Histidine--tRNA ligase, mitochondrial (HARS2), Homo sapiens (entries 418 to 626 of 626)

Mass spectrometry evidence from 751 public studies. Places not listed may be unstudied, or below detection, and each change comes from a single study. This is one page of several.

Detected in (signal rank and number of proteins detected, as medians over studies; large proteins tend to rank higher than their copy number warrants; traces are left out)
• HPAC cells — #3500 of 6100 (1 study)
• organotypic epidermis — #3600 of 6700 (1 study)
• umbilical vein endothelial cells — #3400 of 5900 (3 studies, 2400 to 3900)
• bronchoalveolar lavage fluid — #3000 of 4600 (1 study)
• ERα-CALUX cells — #3100 of 4700 (1 study)
• MOLM-13 cells — #3900 of 7600 (2 studies, 3700 to 4100)
• HaCaT cells (Homo sapiens with Human alphaherpesvirus 1) — #3400 of 5800 (1 study)
• SUM159PT cells — #3500 of 6000 (4 studies, 3300 to 3700)
• liver — #3400 of 5600 (5 studies, 1800 to 4500)
• dental pulp stem cells — #3000 of 4400 (1 study)
• OCI-AML3 cells — #3500 of 6000 (1 study)
• A549-ACE2 cells (Homo sapiens with Severe acute respiratory syndrome-related coronavirus) — #3400 of 5700 (1 study)
• UM-UC-3 cells — #3200 of 5200 (1 study)
• skin organoid epidermis — #3800 of 7100 (1 study)
• brain — #3200 of 5100 (3 studies, 2500 to 3400)
• cholangiocytes — #3900 of 7500 (1 study)
• carotid atherosclerotic plaque — #3000 of 4400 (1 study)
• esophagus — #3600 of 5900 (2 studies, 3400 to 3800)
• Merkel cell carcinoma xenograft tumor (Homo sapiens with Mus musculus) — #4800 of 11000 (1 study)
• HFFF-TERT fibroblasts (Homo sapiens with Human betaherpesvirus 5) — #3900 of 7000 (2 studies, 3100 to 4700)
• luminal progenitor cells — #3600 of 5800 (1 study)
• LGG275 astrocytoma cells — #3400 of 5300 (1 study)
• renal proximal tubular epithelial cells — #4100 of 7500 (1 study)
• tumor — #3700 of 6200 (1 study)
• QBI-293 cells — #3900 of 7000 (1 study)
• OCI-AML5 cells — #3600 of 5900 (1 study)
• cardiac organoids — #3300 of 5000 (2 studies, 2200 to 4400)
• HFFF2 cells — #3900 of 6700 (1 study)
• EGI-1 cells — #3600 of 5800 (1 study)
• OE33 cells — #3500 of 5500 (1 study)
• blastocyst — #3700 of 5800 (1 study)
• HFFF-TERT fibroblasts — #4000 of 6900 (2 studies, 3300 to 4700)
• TEX cells — #4000 of 6800 (1 study)
• telencephalic organoids — #3700 of 5900 (1 study)
• renal proximal tubular epithelial cells (Homo sapiens with BK polyomavirus) — #4200 of 7500 (1 study)
• SD-1 cells — #3700 of 5700 (1 study)
• prostate cancer organoids — #4100 of 7100 (1 study)
• VCaP cells — #4100 of 7100 (1 study)
• VL-17A cells — #3800 of 6100 (1 study)
• iPSC-derived astrocytes (Homo sapiens with JC polyomavirus) — #4300 of 7600 (1 study)
• blood neutrophils — #3500 of 5000 (1 study)
• osteoblasts — #4200 of 7100 (1 study)
• HFFF-TERT fibroblasts (Homo sapiens with Vaccinia virus) — #4200 of 6900 (2 studies, 3500 to 4800)
• TIG-3 cells — #4100 of 6700 (1 study)
• NCI-H1568 cells — #4300 of 7200 (1 study)
• HAP1 cells — #4300 of 7100 (7 studies, 2900 to 4700)
• SET-2 cells — #3900 of 5900 (1 study)
• synovial fibroblasts — #3900 of 6000 (1 study)
• ML-2 cells — #3900 of 5800 (1 study)
• OPM-2 cells — #4600 of 8100 (1 study)
• Panc 10.05 cells — #3800 of 5500 (1 study)
• HFFF2 cells (Homo sapiens with Human betaherpesvirus 5) — #4200 of 6800 (1 study)
• LM2 cells — #4400 of 7400 (1 study)
• UT-7 cells — #3900 of 5900 (1 study)
• hESC-derived organoids — #4400 of 7200 (1 study)
• COR-L24 cells — #4800 of 8500 (1 study)
• Ewing sarcoma xenograft tumors (Homo sapiens with Mus musculus) — #3900 of 5600 (1 study)
• JeKo-1 cells — #3900 of 5500 (1 study)
• breast — #4200 of 6600 (2 studies, 3700 to 4800)
• white matter — #4400 of 6900 (1 study)
• OCI-AML2 cells — #4100 of 6100 (1 study)
• Mono-Mac-6 cells — #4100 of 6000 (1 study)
• articular chondrocytes — #4500 of 7200 (1 study)
• MM6 cells — #4100 of 5900 (1 study)
• Ramos cells — #4400 of 6600 (3 studies, 1700 to 4700)
• LPS141 cells — #4400 of 6600 (1 study)
• SW1990 cells — #4500 of 7000 (1 study)
• ovarian clear cell carcinoma cells — #4300 of 6100 (1 study)
• jejunal mucosa — #4400 of 6400 (1 study)
• DLD-1 cells — #5300 of 8900 (3 studies, 2800 to 5600)
• fibroblasts (Homo sapiens with Murine respirovirus) — #4800 of 7300 (1 study)
• OVCAR-8 cells — #4600 of 6600 (1 study)
• H460 cells — #4600 of 6500 (1 study)
• KBM-7 cells — #5000 of 7500 (1 study)
• hippocampal graft (Homo sapiens with Mus musculus) — #5100 of 7600 (1 study)

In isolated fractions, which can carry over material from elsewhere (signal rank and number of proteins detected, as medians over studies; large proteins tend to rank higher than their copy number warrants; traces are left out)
• SH-SY5Y cells, mitochondria — #220 of 3000 (1 study)
• glioblastoma cells, mitochondria-associated membranes — #800 of 7500 (1 study)
• brain, sarkosyl-insoluble fraction — #480 of 2500 (1 study)
• HEK293 cells, soluble fraction — #670 of 4300 (1 study)
• HEK293T cells, mitochondria — #540 of 2700 (2 studies, 490 to 590)
• HCT116 cells, mitochondria — #450 of 1900 (2 studies, 270 to 640)
• MCF-12F cells, mitochondria — #490 of 2100 (1 study)
• U2OS cells, mitochondria — #510 of 2100 (1 study)
• HEK293 cells, mitochondria — #610 of 2900 (7 studies, 440 to 1800)
• HEK293T cells, SEC61b-positive ER membrane vesicles — #470 of 1700 (1 study)
• K562 cells, mitochondria — #700 of 3100 (1 study)
• HEK293T cells, REEP5-positive ER membrane vesicles — #1100 of 3700 (1 study)
• U2OS cells, mitochondria-enriched membranes — #1100 of 3900 (1 study)
• Huh7 cells, cytoplasm — #1400 of 5700 (1 study)
• LAPC-4 cells, extracellular vesicles — #1600 of 5600 (1 study)
• HEK293T cells, microsomes — #1700 of 6400 (1 study)
• IMR-90 cells, soluble fraction — #2000 of 7100 (1 study)

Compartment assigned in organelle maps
• mitochondrion — U2OS cells, NCI-H2009 cells, Flp-In 293 cells, MRC-5 cells, HFFF2 cells, fibroblasts, liver, HEK293 cells, SGBS adipocytes, THP-1 cells, iPSC-CMs, A549 cells

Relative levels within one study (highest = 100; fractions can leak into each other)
• biliary tract cancer cell lines 100, autonomic ganglia cancer cell lines 75, ovary cancer cell lines 57, central nervous system cancer cell lines 52, down to haematopoietic and lymphoid cancer cell lines 25
• SK-BR-3 cells 100, MCF7 cells 74, BT-549 cells 70, HCC1569 cells 61, down to HCC70 cells 49
• MDA-MB-157 cells 100, T47D cells 97, MCF7 cells 69, SUM149PT cells 58, down to CAL-51 cells 44
• HCC2157 cells 100, MDA-MB-453 cells 63, MDA-MB-468 cells 62, BT-549 cells 61, down to HCC1599 cells 43
• HL-60 cells 100, PLB-985 cells 85, ME-1 cells 80, SKM-1 cells 78, down to KG-1a cells 18
• SK-MEL-3 cells 100, A375 cells 69, SH-4 cells 68, SK-MEL-1 cells 47, down to RPMI-7951 cells 28
• TT cells 100, SU.86.86 cells 94, KYSE-270 cells 65, COR-L24 cells 29
• SK-N-AS cells 100, Jurkat cells 59, CAL-33 cells 59, HEK293T cells 42
• skull 100, vertebra 72, pelvis 42
• HCT116 cells 100, RPE1 cells 51, U2OS cells 50, HEK293T cells 50
• PLC/PRF/5 cells 100, SNU-182 cells 90, HLF cells 83, HuH-1 cells 79, down to HepG2 cells 27
• SK-MEL-2 cells 100, MCF7 cells 83, SK-MEL-147 cells 81, NCI-H2030 cells 48, down to K562 cells 24
• PANC-1 cells 100, AsPC-1 cells 69, HPAC cells 66, MIA PaCa-2 cells 55, down to SW1990 cells 33
• PLC/PRF/5 cells 100, SNU-182 cells 90, HLF cells 83, HuH-1 cells 79, down to HepG2 cells 28
• GIN28 cells 100, GIN8 cells 75, astrocytes 74, GIN31 cells 45
• OVSAHO cells 100, KURAMOCHI cells 81, CaOV3 cells 77, JHOC-5 cells 64, down to SK-OV-3 cells 29
• fractions of neural stem cells: cytosol 100, whole 91, nucleus 40
• fractions of HEK293T cells: SEC61b-positive ER membrane vesicles 100, whole 64, microsomes 38
• fractions of MDA-MB-231 cells: motile vesicles 100, blebbisomes 61, large extracellular vesicles 24, small extracellular vesicles 5

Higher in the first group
• adrenal gland tissue from children; adrenocortical tumour vs normal adrenal tissue: 1.8× (n=32)
• 10-week cortical organoids differentiated from human induced pluripotent stem cells vs human induced pluripotent stem cells (UCLiOO017-A-1 line); cortical organoids (BrainPhys medium) vs undifferentiated iPSCs: 2.6× (n=3)
• human neocortex-derived neuroepithelial stem cell cultures; 30 days of differentiation vs undifferentiated stem cells: 2.7× (n=3)
• human neocortex-derived neuroepithelial stem cell cultures; 60 days of differentiation vs undifferentiated stem cells: 3.7× (n=3)
• human neocortex-derived neuroepithelial stem cell cultures; 90 days of differentiation vs undifferentiated stem cells: 4.5× (n=3)
• human neocortex-derived neuroepithelial stem cell cultures; 120 days of differentiation vs undifferentiated stem cells: 2.8× (n=2)
• adipocytes differentiated in culture from stromal vascular fraction cells of human subcutaneous adipose tissue; rosiglitazone vs solvent control: 2.9× (n=7)
• human HCC827 lung adenocarcinoma cells; gefitinib-resistant HCC827/GR vs parental HCC827: 1.6× (n=3)
• human HEK293T cells; NDUFA8 knockout vs wild type: 1.5× (n=3)
• human HEK293T cells; TIMMDC1 knockout vs wild type: 1.5× (n=3)
• human HL-60 acute myeloid leukemia cells; venetoclax-azacitidine resistant subline vs parental: 1.6× (n=4)
• human HMC3 microglial cells; narciclasine (24 h) vs DMSO: 1.5× (n=3)
• human HMC3 microglial cells; Torin2 (24 h) vs DMSO: 2.3× (n=3)
• induced hepatocytes differentiated from human iPSCs in culture vs human induced pluripotent stem cells; induced hepatocytes vs iPSCs, both control: 1.9× (n=5)
• human hiPSC-derived Ngn2-induced neurons vs human hiPSCs; Ngn2-induced neurons (18 days) vs hiPSCs: 2.2× (n=2)
• H9 human embryonic stem cells differentiating into induced neurons by NGN2 induction; day 4 vs day 0 of neuronal differentiation: 1.5× (n=2)
• H9 human embryonic stem cells differentiating into induced neurons by NGN2 induction; day 6 vs day 0 of neuronal differentiation: 1.6× (n=2)
• H9 human embryonic stem cells differentiating into induced neurons by NGN2 induction; day 8 vs day 0 of neuronal differentiation: 1.5× (n=2)
• H9 human embryonic stem cells differentiating into induced neurons by NGN2 induction; day 10 vs day 0 of neuronal differentiation: 1.8× (n=2)
• H9 human embryonic stem cells differentiating into induced neurons by NGN2 induction; day 12 vs day 0 of neuronal differentiation: 1.9× (n=2)
• human iPSC-derived NGN2-induced glial-free excitatory neurons (igNeurons) differentiated from iPSCs; 9 days of differentiation vs undifferentiated iPSCs: 2× (n=3)
• human iPSC-derived cells carrying doxycycline-inducible NGN2, cultured feeder-free; day 7 of neuronal induction vs undifferentiated iPSCs: 2.1× (n=3)
• human iPSC-derived cells carrying doxycycline-inducible NGN2, cultured feeder-free; day 14 of neuronal induction vs undifferentiated iPSCs: 2.5× (n=3)
• human iPSC-derived cardiomyocytes; day 60 vs day 5 of maturation, wild type: 3.6× (n=3)
• human KOLF2.1J iPSCs differentiated into neurons in culture; day 3 of neuronal differentiation vs undifferentiated iPSCs: 1.9× (n=5)
• human KOLF2.1J iPSCs differentiated into neurons in culture; day 7 of neuronal differentiation vs undifferentiated iPSCs: 3.1× (n=5)
• human KOLF2.1J iPSCs differentiated into neurons in culture; day 10 of neuronal differentiation vs undifferentiated iPSCs: 3.3× (n=5)
• human KOLF2.1J iPSCs differentiated into neurons in culture; day 14 of neuronal differentiation vs undifferentiated iPSCs: 3.1× (n=5); this study has 2 more such comparisons
• human NGN3-inducible iPSC-derived neurons (NGN3m line) differentiated in culture; day 3 vs day 0 of doxycycline-induced NGN3 differentiation: 2.1× (n=3)
• human NGN3-inducible iPSC-derived neurons (NGN3m line) differentiated in culture; day 5 vs day 0 of doxycycline-induced NGN3 differentiation: 3.5× (n=3)
• human NGN3-inducible iPSC-derived neurons (NGN3m line) differentiated in culture; day 5 vs day 3 of doxycycline-induced NGN3 differentiation: 1.7× (n=3)
• human Ff-I01 iPSCs differentiated into hepatocyte-like cells in 2D culture; day 17 of differentiation vs day 0 iPSCs: 2× (n=2)
• human jejunal enteroids derived from adult stem cells; basal-out suspension culture vs Matrigel culture, both in differentiation medium for 6 days: 3.3× (n=4)
• human K029A melanoma cells; chronic BRAF-inhibitor resistant vs parental, both DMSO-treated: 1.3× (n=3)
• liver tissue from patients with hepatocellular carcinoma; hepatocellular carcinoma tumor vs adjacent non-tumor tissue: 3× (n=124)
• human MCF-7 breast cancer cells FACS-sorted from 3D spheroids; co-culture with neural progenitor cells vs spheroids alone: 1.4× (n=4)
• human MCF7 breast cancer cells; tamoxifen-resistant (TAMR) vs parental, both serum-starved and unstimulated: 1.6× (n=3)
• human MDA-MB-231 triple-negative breast cancer cells; radioresistant vs parental (radiosensitive): 1.7× (n=3)
• human PaTu-8902 pancreatic cancer cells; 500 nM brequinar (7 days) vs DMSO: 1.5× (n=3)
• human PaTu-8988T pancreatic cancer cells; 5 uM brequinar (24 h) vs DMSO: 1.3× (n=3)
• human ReNcell neural stem cells differentiated into neurons; day 18 vs day 0 of neuronal induction, 3D culture: 1.6× (n=2)
• human SH-SY5Y neuroblastoma cells; retinoic acid (7 days) vs vehicle: 1.7× (n=3)
• human SH-SY5Y neuroblastoma cells; FT671 vs DMSO, undifferentiated: 1.5× (n=3)
• human SH-SY5Y neuroblastoma cells; retinoic acid in 10% FBS for 6 days vs undifferentiated: 1.9× (n=3)
• human SH-SY5Y neuroblastoma cells; retinoic acid then retinoic acid plus TPA in 10% FBS for 6 days vs undifferentiated: 1.7× (n=3)
• human SH-SY5Y neuroblastoma cells; retinoic acid in 3% FBS for 6 days vs undifferentiated: 1.6× (n=3)
• patient-derived SU-DIPGXIII diffuse midline glioma cells; FB23-2 (8 µM, 24 h) vs DMSO: 1.9× (n=3)
• formalin-fixed paraffin-embedded testis biopsies from men with azoospermia; Sertoli cell only syndrome vs obstructive azoospermia with normal spermatogenesis: 1.9× (n=9)
• PMA-differentiated human THP-1 macrophages vs human THP-1 cells; PMA-differentiated M0 macrophages vs undifferentiated THP-1 monocytes: 1.7× (n=3)
• human WERI-RB1 retinoblastoma cells; etoposide-resistant WERI-ETOR vs parental WERI-RB1: 2× (n=5)

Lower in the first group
• primary B cells isolated from human peripheral blood and cultured; EBV infection (7 days) vs uninfected: 1.3× (n=3)
• human HCT116 colorectal cancer cells; BRG1 knockout after 8 months vs early time point: 1.6× (n=2)
• human FreeStyle 293-F (HEK293) suspension cells; AAV5 triple transfection (72 h) vs mock transfection: 1.6× (n=3)
• human HEK-293 cells with a doxycycline-inducible GFP-TDP-43 wild type transgene; doxycycline induction of GFP-TDP-43 wild type vs uninduced: 1.7× (n=4)
• human HEK293 cells; COX6B1 knockout vs wild type: 1.6× (n=3)
• immature hepatocytes (day 16 of differentiation) derived from human embryonic stem cells; HNF4A DNA-binding domain deletion vs wild type, at day 16: 1.8× (n=4)
• human HT-1080 fibrosarcoma cells; elesclomol with CuCl2 vs vehicle (DMSO): 1.5× (n=3)
• human iPSC-derived NGN2-induced glial-free excitatory neurons (igNeurons) differentiated from iPSCs; day 15 vs day 9 of differentiation: 1.6× (n=3)
• human MDA-MB-231 triple-negative breast cancer cells; TR-57 (150 nM, 48 h) vs DMSO vehicle: 1.6× (n=11)
• human MDA-MB-231 breast cancer cells vs human MCF-10A breast epithelial cells; MDA-MB-231 triple-negative breast cancer cells vs non-tumorigenic MCF-10A cells: 1.8× (n=9)
• human RD embryonal rhabdomyosarcoma cells; STAU1 knockdown vs control: 2.1× (n=3)
• human SK-N-SH neuroblastoma cells; Japanese encephalitis virus infection vs mock: 2.1× (n=3)
• human SK-N-SH neuroblastoma cells; West Nile virus infection vs mock: 2.7× (n=3)
• in vitro stimulated primary human T cells; chronic vs acute stimulation at day 6: 1.9× (n=3)

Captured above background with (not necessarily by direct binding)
• RNA pull-downs from nuclear extract of human cultured cells; modified AMANZI A RNA pull-down vs sense control RNA pull-down: quantified only in AMANZI A modified (n=3)
• RNA pull-downs from nuclear extract of human cultured cells; unmodified AMANZI A RNA pull-down vs sense control RNA pull-down: quantified only in AMANZI A unmodified (n=3)
• RNA pull-downs from nuclear extract of human cultured cells; AMANZI G RNA pull-down vs sense control RNA pull-down: quantified only in AMANZI G (n=3)
• streptavidin pull-downs of biotinylated proteins from mitochondria of human HEK293 Flp-In T-REx cells expressing BirA* fusions; GTPBP8-BirA* vs mitochondrial targeting sequence-BirA* control: 4.2× (n=3)
• streptavidin pull-downs of biotinylated proteins from mitochondria of human HEK293 Flp-In T-REx cells expressing BirA* fusions; GTPBP8 S124A-BirA* vs mitochondrial targeting sequence-BirA* control: 4.1× (n=3)
• streptavidin pull-downs of biotin-labelled proteins from human HEK293 cells expressing mitochondrial matrix-targeted APEX2; MTS-APEX2 labelling pull-down vs negative control: 10× (n=3)
• pull-downs with recombinant AMP-Rlig1 from lysates of human HEK293 Rlig1-knockout cells vs pull-downs with beads alone from lysates of human HEK293 Rlig1-knockout cells; AMP-Rlig1 pull-down vs bead control, unstressed cells: 8× (n=3)
• pull-downs with recombinant K57A-Rlig1 from lysates of human HEK293 Rlig1-knockout cells vs pull-downs with beads alone from lysates of human HEK293 Rlig1-knockout cells; K57A-Rlig1 pull-down vs bead control, unstressed cells: 23× (n=3)
• anti-dsRNA antibody pull-downs from RNase T1-treated human HEK293T cell lysate; K1 anti-dsRNA antibody pull-down vs control, after RNase T1 treatment: quantified only in K1 antibody (n=4)
• WEL028 probe streptavidin pull-downs from human HL-60 cells differentiated towards macrophages with PMA (16 nM, 48 h); WEL028 (1 µM, 48 h) probe pull-down vs DMSO vehicle, FES S700C knock-in: quantified only in S700C WEL028 (n=3)
• StcE E447D mucin pull-downs from human K562 leukemia cell lysate vs human K562 leukemia cell lysate; StcE E447D pull-down vs unenriched lysate: 6.9× (n=3)

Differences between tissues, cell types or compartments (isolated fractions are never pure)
• archival FFPE triple-negative breast cancer tissue, laser-microdissected cellular neighborhoods; immune-enriched vs tumor-enriched cellular neighborhood: 1.6× lower (n=4)
• Homo sapiens CD4+ T cells; membrane/organelle fraction vs cytosol, resting cells: 3.4× higher (n=3)
• cortical brain tissue of healthy adult humans; isolated cerebral vessels vs bulk cortical tissue: 2.1× higher (n=4)
• Homo sapiens; cultured fibroblasts vs cultured keratinocytes: 6.3× higher (n=5)
• laser-microdissected epithelial cells from human fallopian tube lesions and high-grade serous carcinoma; FOXJ1-positive vs FOXJ1-negative epithelium: 2× higher (n=25)
• Homo sapiens; HCT116 vs HCT15 cells, both with BSA vehicle: 3.6× higher (n=6)
• human HEK293T cells expressing cleavable epitope-tagged REEP5; microsomes vs cell lysate: 1.8× lower (n=3)
• human HEK293T cells expressing cleavable epitope-tagged SEC61b; microsomes vs cell lysate: 1.7× lower (n=3)
• Homo sapiens; HepG2 cells vs PH5CH hepatocytes: 2.1× lower (n=3)
• Homo sapiens; KURAMOCHI vs NIHOVCAR3 cells: 1.8× higher (n=6)
• extracellular vesicles from human MDA-MB-231 breast cancer cells; MoVes vs small EVs: 20× higher (n=3)
• human neural stem cells; nucleus vs whole cell input: 2.2× lower (n=4)
• human neural stem cells; nucleus vs cytosol: 2.5× lower (n=4)
• Homo sapiens; islets vs exocrine tissue, non-pregnant: 1.8× higher (n=6)
• Homo sapiens; RKO cells vs iPSCs: 1.4× higher (n=3)
• Homo sapiens; skull vs pelvis: 2.1× higher (n=15)

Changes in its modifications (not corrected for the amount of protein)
• S67 phosphorylation (P49590): human 59M ovarian cancer cells; CT45 siRNA vs control siRNA, untreated: 1.7× lower (n=4)
• S67 phosphorylation (P49590): human OVCAR5 ovarian cancer cells; cisplatin for 24 h vs untreated, V5-CT45 cells: 2.3× lower (n=4)
• S67 phosphorylation (P49590): human retinal pigment epithelial cells; okadaic acid vs untreated: 1.3× lower (n=3)
• S67 phosphorylation (P49590): differentiated human SGBS adipocytes at day 12; 2 µM rosiglitazone vs solvent control: 1.8× higher (n=4)
• S67 phosphorylation (P49590): differentiated human SGBS adipocytes at day 12 vs human SGBS preadipocytes; differentiated adipocytes (solvent) vs preadipocytes: 6.4× higher (n=4)
• S67 phosphorylation (P49590): human SW-480 colorectal adenocarcinoma cells; LB-100 (4 µM, 12 h) vs untreated: 1.6× lower (n=4)